# Exportin-5 (Xpo5), Rattus norvegicus [D3ZQE8]

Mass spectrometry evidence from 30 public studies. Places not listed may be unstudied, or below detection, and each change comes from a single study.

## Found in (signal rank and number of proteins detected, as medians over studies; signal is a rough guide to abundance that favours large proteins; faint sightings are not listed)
- RCS cells	no. 250 of 3400 (1 study)
- heart primordium	no. 680 of 7200 (1 study)
- primitive heart tube	no. 900 of 7100 (1 study)
- neurointermediate lobe of pituitary	no. 1000 of 7400 (2 studies, 930 to 1100)
- PC12 cells	no. 880 of 3900 (1 study)
- Sertoli cells	no. 1100 of 4400 (1 study)
- INS-1E cells	no. 1400 of 6300 (2 studies, 990 to 1800)
- astrocytes	no. 1100 of 3700 (1 study)
- spermatids	no. 1200 of 4200 (1 study)
- spermatocytes	no. 1300 of 4300 (1 study)
- R28 cells	no. 1400 of 4200 (1 study)
- NR8383 cells	no. 1700 of 6000 (1 study)
- cultured neuronal cells	no. 1900 of 6300 (1 study)
- cortical neurons	no. 1900 of 4700 (1 study)
- frontal cortex	no. 2500 of 6700 (1 study)
- prostate	no. 2000 of 3900 (1 study)
- INS-1 cells	no. 2400 of 5000 (1 study)
- hippocampus	no. 2800 of 6800 (4 studies, 2000 to 3700)
- cardiomyocytes	no. 2200 of 4200 (2 studies, 1900 to 2600)
- cardiac fibroblasts	no. 1900 of 2800 (1 study)
- heart left ventricle	no. 2100 of 3400 (1 study)
- nucleus accumbens	no. 3000 of 5900 (2 studies, 2400 to 3600)
- testis	no. 2900 of 5600 (1 study)
- heart	no. 3300 of 6700 (1 study)
- lung	no. 4100 of 7600 (2 studies, 3400 to 4700)

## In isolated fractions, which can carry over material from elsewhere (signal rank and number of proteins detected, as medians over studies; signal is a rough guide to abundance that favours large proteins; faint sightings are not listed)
- INS-1E cells, cytoplasm	no. 970 of 6800 (1 study)
- L6 myoblasts, membranes	no. 1200 of 6200 (1 study)

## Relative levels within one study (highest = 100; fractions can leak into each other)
- microvascular fragment spheroids 100, tumor cell spheroids 79, angiotumoroids 44
- fractions of INS-1E cells: cytoplasm 100, whole 37, nucleus 12, membranes 6

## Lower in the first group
- angiotumoroid (tumor cells plus microvascular fragments) vs microvascular fragment spheroid [angiotumoroids of primary rat breast tumor cells co-cultured with adipose-derived microvascular fragments in low-attachment culture vs spheroids of rat adipose-derived microvascular fragments grown in low-attachment culture]: 2.3x (n=4)
- cryoapplication spinal cord injury site vs intact (15 h) [spinal cord of adult Sprague-Dawley rats]: 2x (n=2)

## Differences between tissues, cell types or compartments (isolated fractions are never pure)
- cytoplasm vs total lysate [Rattus norvegicus INS-1E cells]: 2.1x higher (n=3)
- membrane fraction vs total lysate [Rattus norvegicus INS-1E cells]: 7.9x lower (n=3)
- nucleus vs total lysate [Rattus norvegicus INS-1E cells]: 3.3x lower (n=3)